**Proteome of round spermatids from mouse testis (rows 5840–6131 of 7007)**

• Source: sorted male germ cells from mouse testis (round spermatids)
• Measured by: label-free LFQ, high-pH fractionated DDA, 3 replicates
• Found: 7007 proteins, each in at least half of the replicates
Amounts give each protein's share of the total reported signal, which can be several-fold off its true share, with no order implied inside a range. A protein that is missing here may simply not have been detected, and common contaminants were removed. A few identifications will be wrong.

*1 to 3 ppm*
• ATP-binding cassette sub-family D member 2 (Abcd2)
• Activator of basal transcription 1 (Abt1)
• Arf-GAP with coiled-coil, ANK repeat and PH domain-containing protein 2 (Acap2)
• Acyl-coenzyme A thioesterase 13 (Acot13)
• Tartrate-resistant acid phosphatase type 5 (Acp5)
• Malonate--CoA ligase ACSF3, mitochondrial (Acsf3)
• Actin-like protein 10 (Actl10)
• Arf-GAP with GTPase, ANK repeat and PH domain-containing protein 3 (Agap3)
• Cytosolic 10-formyltetrahydrofolate dehydrogenase (Aldh1l1)
• Aldehyde dehydrogenase, dimeric NADP-preferring (Aldh3a1)
• Succinate-semialdehyde dehydrogenase, mitochondrial (Aldh5a1)
• AMMECR1-like protein (Ammecr1l)
• Archaemetzincin-2 (Amz2)
• Ankyrin repeat domain-containing protein 40 (Ankrd40)
• tRNA endonuclease ANKZF1 (Ankzf1)
• Amine oxidase [copper-containing] 3 (Aoc3)
• AP-5 complex subunit mu-1 (Ap5m1)
• Rho GTPase-activating protein 12 (Arhgap12)
• Rho guanine nucleotide exchange factor 18 (Arhgef18)
• AT-rich interactive domain-containing protein 3B (Arid3b)
• ADP-ribosylation factor-like protein 6-interacting protein 6 (Arl6ip6)
• Ankyrin repeat and SOCS box protein 1 (Asb1)
• Probable phospholipid-transporting ATPase IIB (Atp9b)
• Aurora kinase B (Aurkb)
• Late secretory pathway protein AVL9 homolog (Avl9)
• 2-oxoisovalerate dehydrogenase subunit beta, mitochondrial (Bckdhb)
• Breakpoint cluster region protein (Bcr)
• Baculoviral IAP repeat-containing protein 5 (Birc5)
• Golgin-45 (Blzf1)
• Bactericidal permeability-increasing protein (Bpi)
• Serine/threonine-protein kinase BRSK1 (Brsk1)
• Bromodomain and WD repeat-containing protein 3 (Brwd3)
• BTB/POZ domain-containing protein 10 (Btbd10)
• eIF5-mimic protein 1 (Bzw2)
• C2 domain-containing protein 3 (C2cd3)
• Calmodulin-regulated spectrin-associated protein 3 (Camsap3)
• Caspase-2 (Casp2)
• CASP8-associated protein 2 (Casp8ap2)
• Caveolin-1 (Cav1)
• Protein chibby homolog 1 (Cby1)
• Coiled-coil domain-containing protein 116 (Ccdc116)
• Coiled-coil domain-containing protein 15 (Ccdc15)
• Coiled-coil domain-containing protein 66 (Ccdc66)
• Cyclin-L1 (Ccnl1)
• Complement decay-accelerating factor, GPI-anchored (Cd55)
• CD63 antigen (Cd63)
• Cell division cycle 7-related protein kinase (Cdc7)
• Mitochondrial tRNA methylthiotransferase CDK5RAP1 (Cdk5rap1)
• Centrosomal protein 20 (Cep20)
• Rab proteins geranylgeranyltransferase component A 1 (Chm)
• Dual specificity protein kinase CLK2 (Clk2)
• Citramalyl-CoA lyase, mitochondrial (Clybl)
• Cytochrome c oxidase assembly protein COX11, mitochondrial (Cox11)
• DNA-directed RNA polymerase III subunit RPC9 (Crcp)
• Protein CREG1 (Creg1)
• CREB-regulated transcription coactivator 2 (Crtc2)
• CTD nuclear envelope phosphatase 1 (Ctdnep1)
• Procathepsin L (Ctsl)
• Cytoplasmic tRNA 2-thiolation protein 1 (Ctu1)
• CUE domain-containing protein 2 (Cuedc2)
• Cytochrome b5 reductase 4 (Cyb5r4)
• Vitamin D 25-hydroxylase (Cyp2r1)
• Cytohesin-1 (Cyth1)
• Drebrin (Dbn1)
• Probable ATP-dependent RNA helicase DDX28 (Ddx28)
• Dihydroorotate dehydrogenase (quinone), mitochondrial (Dhodh)
• Disco-interacting protein 2 homolog A (Dip2a)
• DIS3-like exonuclease 1 (Dis3l)
• Disks large-associated protein 4 (Dlgap4)
• Dedicator of cytokinesis protein 4 (Dock4)
• Dedicator of cytokinesis protein 8 (Dock8)
• Dihydropyrimidinase-related protein 4 (Dpysl4)
• Dystrobrevin beta (Dtnb)
• Dual specificity protein phosphatase 23 (Dusp23)
• Dual specificity protein phosphatase 3 (Dusp3)
• ELL-associated factor 1 (Eaf1)
• 3-beta-hydroxysteroid-Delta(8),Delta(7)-isomerase (Ebp)
• EH domain-containing protein 2 (Ehd2)
• Interferon-induced, double-stranded RNA-activated protein kinase (Eif2ak2)
• ELAV-like protein 3 (Elavl3)
• Elongator complex protein 6 (Elp6)
• Epidermal growth factor receptor kinase substrate 8 (Eps8)
• GTPase Era, mitochondrial (Eral1)
• Endoplasmic reticulum aminopeptidase 1 (Erap1)
• Acyl-CoA (8-3)-desaturase (Fads1)
• Constitutive coactivator of PPAR-gamma-like protein 2 (Fam120c)
• Protein FAM185A (Fam185a)
• Protein FAM210A (Fam210a)
• Protein FAM216A (Fam216a)
• Protein FAM219A (Fam219a)
• Protein FAM3A (Fam3a)
• F-box only protein 42 (Fbxo42)
• Peptidyl-prolyl cis-trans isomerase FKBP9 (Fkbp9)
• Protein FMC1 homolog (Fmc1)
• Formin-like protein 1 (Fmnl1)
• Forkhead box protein K2 (Foxk2)
• Fibroblast growth factor receptor substrate 2 (Frs2)
• Fibrous sheath CABYR-binding protein (Fscb)
• Ferritin heavy polypeptide-like 17E (Fthl17e)
• GRB2-associated-binding protein 1 (Gab1)
• Glutamyl-tRNA(Gln) amidotransferase subunit C, mitochondrial (Gatc)
• Grancalcin (Gca)
• GRB10-interacting GYF protein 1 (Gigyf1)
• Glycine dehydrogenase (decarboxylating), mitochondrial (Gldc)
• Germ cell-less protein-like 1 (Gmcl1)
• Glycerol-3-phosphate dehydrogenase [NAD(+)], cytoplasmic (Gpd1)
• Glutathione peroxidase 7 (Gpx7)
• Glutamate receptor ionotropic, delta-2 (Grid2)
• Genetic suppressor element 1 (Gse1)
• Glutathione S-transferase A1 (Gsta1)
• Glutathione S-transferase theta-4 (Gstt4)
• GTP-binding protein 8 (Gtpbp8)
• Guanylate cyclase soluble subunit alpha-1 (Gucy1a1)
• Translation factor Guf1, mitochondrial (Guf1)
• Glucoside xylosyltransferase 1 (Gxylt1)
• Haloacid dehalogenase-like hydrolase domain-containing protein 3 (Hdhd3)
• Probable E3 ubiquitin-protein ligase HECTD2 (Hectd2)
• Probable ATP-dependent DNA helicase HFM1 (Hfm1)
• Homeobox protein HMX1 (Hmx1)
• 3-keto-steroid reductase/17-beta-hydroxysteroid dehydrogenase 7 (Hsd17b7)
• 3 beta-hydroxysteroid dehydrogenase/Delta 5-->4-isomerase type 6 (Hsd3b6/Hsd3b3)
• Inhibitor of nuclear factor kappa-B kinase-interacting protein (Ikbip)
• NF-kappa-B essential modulator (Ikbkg)
• Chromatin-remodeling ATPase INO80 (Ino80)
• INO80 complex subunit B (Ino80b)
• KICSTOR complex protein ITFG2 (Itfg2)
• Protein Jade-3 (Jade3)
• KAT8 regulatory NSL complex subunit 2 (Kansl2)
• BTB/POZ domain-containing adapter for CUL3-mediated RhoA degradation protein 3 (Kctd10)
• BTB/POZ domain-containing adapter for CUL3-mediated RhoA degradation protein 1 (Kctd13)
• Lysine-specific demethylase 4A (Kdm4a)
• Kelch-like ECH-associated protein 1 (Keap1)
• UPF0606 protein KIAA1549 (Kiaa1549)
• Kinesin-like protein KIF14 (Kif14)
• Kinesin light chain 1 (Klc1)
• Kelch domain-containing protein 4 (Klhdc4)
• Kelch domain-containing protein 9 (Klhdc9)
• Kelch-like protein 22 (Klhl22)
• Kelch-like protein 7 (Klhl7)
• Histone-lysine N-methyltransferase 2B (Kmt2b)
• LIM domain and actin-binding protein 1 (Lima1)
• Phosphatidate phosphatase LPIN3 (Lpin3)
• Leucine-rich repeat and guanylate kinase domain-containing protein (Lrguk)
• Leucine-rich repeat-containing protein 61 (Lrrc61)
• Repressor of RNA polymerase III transcription MAF1 homolog (Maf1)
• Melanoma-associated antigen D1 (Maged1)
• Membrane-associated guanylate kinase, WW and PDZ domain-containing protein 1 (Magi1)
• Mitogen-activated protein kinase kinase kinase 15 (Map3k15)
• Mitogen-activated protein kinase kinase kinase 20 (Map3k20)
• Mitogen-activated protein kinase kinase kinase 4 (Map3k4)
• Serine/threonine-protein kinase greatwall (Mastl)
• Methyl-CpG-binding domain protein 3-like 1 (Mbd3l1)
• tRNA N(3)-cytidine methyltransferase METTL6 (Mettl6)
• MAX gene-associated protein (Mga)
• Multiple inositol polyphosphate phosphatase 1 (Minpp1)
• MORC family CW-type zinc finger protein 1 (Morc1)
• Motile sperm domain-containing protein 3 (Mospd3)
• Large ribosomal subunit protein mL42 (Mrpl42)
• Metastasis-associated protein MTA3 (Mta3)
• Phosphatidylinositol-3,5-bisphosphate 3-phosphatase MTMR4 (Mtmr4)
• Peptide chain release factor 1-like, mitochondrial (Mtrf1l)
• Myoneurin (Mynn)
• Unconventional myosin-XIX (Myo19)
• Unconventional myosin-Ig (Myo1g)
• Myoferlin (Myof)
• Deubiquitinase MYSM1 (Mysm1)
• Probable N-acetyltransferase 14 (Nat14)
• Nidogen-1 (Nid1)
• 60S ribosome subunit biogenesis protein NIP7 homolog (Nip7)
• Thioredoxin domain-containing protein 3 (Nme8)
• Nicotinamide/nicotinic acid mononucleotide adenylyltransferase 3 (Nmnat3)
• Nucleolar MIF4G domain-containing protein 1 (Nom1)
• NPC intracellular cholesterol transporter 1 (Npc1)
• Neuronal pentraxin-2 (Nptx2)
• Nuclear receptor subfamily 2 group C member 2 (Nr2c2)
• Nuclear receptor 2C2-associated protein (Nr2c2ap)
• 5'(3')-deoxyribonucleotidase, cytosolic type (Nt5c)
• Iron-sulfur cluster transfer protein NUBPL (Nubpl)
• Protein O-GlcNAcase (Oga)
• Protein PAT1 homolog 1 (Patl1)
• Pterin-4-alpha-carbinolamine dehydratase 2 (Pcbd2)
• p53 and DNA damage-regulated protein 1 (Pdrg1)
• PDZ domain-containing protein 9 (Pdzd9)
• Peroxisome biogenesis factor 10 (Pex10)
• GPI inositol-deacylase (Pgap1)
• Phosphorylase b kinase regulatory subunit alpha, liver isoform (Phka2)
• Pleckstrin homology-like domain family B member 1 (Phldb1)
• Phosphatidylinositol 4-phosphate 5-kinase type-1 alpha (Pip5k1a)
• Cytosolic phospholipase A2 (Pla2g4a)
• DNA polymerase lambda (Poll)
• DNA-directed RNA polymerase I subunit RPA12 (Polr1h)
• DNA-directed RNA polymerase III subunit RPC8 (Polr3h)
• Suppressor of SWI4 1 homolog (Ppan)
• Liprin-beta-1 (Ppfibp1)
• Protein phosphatase 1F (Ppm1f)
• Protein phosphatase 1J (Ppm1j)
• Calcineurin subunit B type 1 (Ppp3r1)
• Prominin-1 (Prom1)
• Mitochondrial ribonuclease P catalytic subunit (Prorp)
• Protein PRRC2B (Prrc2b)
• Pleiotrophin (Ptn)
• Protein tyrosine phosphatase type IVA 1 (Ptp4a1)
• Receptor-type tyrosine-protein phosphatase S (Ptprs)
• tRNA pseudouridine synthase-like 1 (Pusl1)
• PWWP domain-containing DNA repair factor 3B (Pwwp3b)
• Uncharacterized protein C11orf97 homolog (Q9DAE7)
• Ras-related protein Rab-5A (Rab5a)
• Ran-binding protein 6 (Ranbp6)
• Ras-related protein Rap-2b (Rap2b)
• Ribosomal biogenesis factor (Rbis)
• CAAX prenyl protease 2 (Rce1)
• RalBP1-associated Eps domain-containing protein 2 (Reps2)
• Raftlin-2 (Rftn2)
• Rho-related GTP-binding protein RhoG (Rhog)
• E3 ubiquitin ligase Rnf121 (Rnf121)
• E3 ubiquitin-protein ligase RNF167 (Rnf167)
• E3 ubiquitin-protein ligase RNF170 (Rnf170)
• Protein XRP2 (Rp2)
• Ras-related protein R-Ras (Rras)
• Rotatin (Rttn)
• Sacsin (Sacs)
• Signal peptidase complex catalytic subunit SEC11C (Sec11c)
• SEC14 domain and spectrin repeat-containing protein 1 (Sestd1)
• Adapter Sh3bgrl (Sh3bgrl)
• Sedoheptulokinase (Shpk)
• SKA complex subunit 2 (Ska2)
• Solute carrier family 12 member 4 (Slc12a4)
• Mitochondrial outer membrane protein SLC25A46 (Slc25a46)
• Long-chain fatty acid transport protein 2 (Slc27a2)
• Zinc transporter 6 (Slc30a6)
• UDP-N-acetylglucosamine transporter (Slc35a3)
• SMC5-SMC6 complex localization factor protein 1 (Slf1)
• Ribosome biogenesis protein SLX9 homolog (Slx9)
• SWI/SNF-related matrix-associated actin-dependent regulator of chromatin subfamily A-like protein 1 (Smarcal1)
• Sorting nexin-29 (Snx29)
• Vinexin (Sorbs3)
• Transcription factor Sp2 (Sp2)
• Spermatogenesis-associated protein 16 (Spata16)
• Spermatogenesis-associated protein 31 (Spata31)
• SPATS2-like protein (Spats2l)
• Maspardin (Spg21)
• Kunitz-type protease inhibitor 2 (Spint2)
• StAR-related lipid transfer protein 7, mitochondrial (Stard7)
• Syntaxin-binding protein 3 (Stxbp3)
• Synaptogyrin-1 (Syngr1)
• Transcription initiation factor TFIID subunit 13 (Taf13)
• TRAF family member-associated NF-kappa-B activator (Tank)
• Antigen peptide transporter 2 (Tap2)
• TBC1 domain family member 8 (Tbc1d8)
• TBCC domain-containing protein 1 (Tbccd1)
• Tectonic-1 (Tctn1)
• Testis-expressed protein 11 (Tex11)
• THAP domain-containing protein 11 (Thap11)
• Cytotoxic granule associated RNA binding protein TIA1 (Tia1)
• Treslin (Ticrr)
• Tight junction-associated protein 1 (Tjap1)
• Transducin-like enhancer protein 4 (Tle4)
• Bax inhibitor 1 (Tmbim6)
• Transmembrane protein 106B (Tmem106b)
• Transmembrane protein 201 (Tmem201)
• Trinucleotide repeat-containing gene 6A protein (Tnrc6a)
• Torsin-2A (Tor2a)
• Tropomyosin alpha-4 chain (Tpm4)
• tRNA (cytosine(38)-C(5))-methyltransferase (Trdmt1)
• Tripartite motif-containing protein 6 (Trim6)
• tRNA-splicing endonuclease subunit Sen54 (Tsen54)
• Tetratricopeptide repeat protein 9C (Ttc9c)
• Transcription termination factor 1 (Ttf1)
• Probable tubulin polyglutamylase TTLL9 (Ttll9)
• Gamma-tubulin complex component 5 (Tubgcp5)
• Thymidylate synthase (Tyms)
• E3 ubiquitin-protein ligase UHRF2 (Uhrf2)
• U6 snRNA phosphodiesterase 1 (Usb1)
• Ubiquitin carboxyl-terminal hydrolase 25 (Usp25)
• U3 small nucleolar RNA-associated protein 25 homolog (Utp25)
• Protein UXT (Uxt)
• Villin-1 (Vil1)
• Vacuole membrane protein 1 (Vmp1)
• Actin-binding protein WASF1 (Wasf1)
• GATOR2 complex protein WDR59 (Wdr59)
• Protein Wiz (Wiz)
• Zinc finger BED domain-containing protein 3 (Zbed3)
• rRNA N(6)-adenosine-methyltransferase ZCCHC4 (Zcchc4)
• Zinc finger homeobox protein 3 (Zfhx3)
• Zinc finger protein 3 (Zfp3)
• Zinc finger protein 41 (Zfp41)
• 5'-3' DNA helicase ZGRF1 (Zgrf1)
• Zinc fingers and homeoboxes protein 3 (Zhx3)
• Zinc finger protein 629 (Znf629)
• Zinc finger protein 653 (Znf653)
• Zinc finger protein 687 (Znf687)
• Zinc finger protein 691 (Znf691)